Title: mRNA export protein (TGGT1_272350), Toxoplasma gondii

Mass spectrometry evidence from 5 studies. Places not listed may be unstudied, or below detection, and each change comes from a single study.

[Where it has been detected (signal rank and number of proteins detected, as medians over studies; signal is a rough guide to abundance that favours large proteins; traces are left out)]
  tachyzoites | rank 1100 of 4400 (3 studies, 730 to 1300)
  cultured cells | rank 1300 of 2600 (1 study)

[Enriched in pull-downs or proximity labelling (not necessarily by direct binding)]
  TgTEP-TurboID vs wild type, 30 min biotin — streptavidin pull-downs of biotinylated proteins from Toxoplasma gondii RH tachyzoites — quantified only in TgTEP-TurboID 30 min (n=3)